# Esterase/lipase/thioesterase family protein-like (Os01g0579900), Oryza sativa [Q656F2]

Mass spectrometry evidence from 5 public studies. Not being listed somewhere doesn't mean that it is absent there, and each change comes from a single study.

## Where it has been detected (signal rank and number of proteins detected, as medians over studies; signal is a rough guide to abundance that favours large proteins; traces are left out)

- leaf [no. 2000 of 7500 (3 studies, 1800 to 3000)]
- shoot [no. 1800 of 4300 (1 study)]
- seed [no. 2300 of 6000 (1 study)]
- shoot (Oryza sativa with Rhizoctonia solani) [no. 2200 of 4300 (1 study)]
- seedling [no. 2500 of 4200 (1 study)]